**RHTO_01459 – Malate synthase, Rhodotorula toruloides**

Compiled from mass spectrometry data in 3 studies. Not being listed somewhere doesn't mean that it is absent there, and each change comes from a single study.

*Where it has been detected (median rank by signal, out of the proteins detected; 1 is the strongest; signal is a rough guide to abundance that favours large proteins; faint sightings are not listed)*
- cultured cells: rank 390 of 2800 (3 studies, 220 to 1300)

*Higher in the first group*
- Rhodotorula toruloides cells grown on xylose in batch bioreactors; 120 h stationary phase vs 48 h exponential phase: 2.5x (n=3)
- Rhodotorula toruloides cells grown on xylose in batch bioreactors; 168 h late stationary phase vs 48 h exponential phase: 2.9x (n=3)

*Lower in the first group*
- Rhodotorula toruloides cells grown on xylose in batch bioreactors; adapted strain with 20 mmol/L H2O2 (171 h) vs parental strain without H2O2 (168 h), both in late stationary phase: 1.6x (n=3)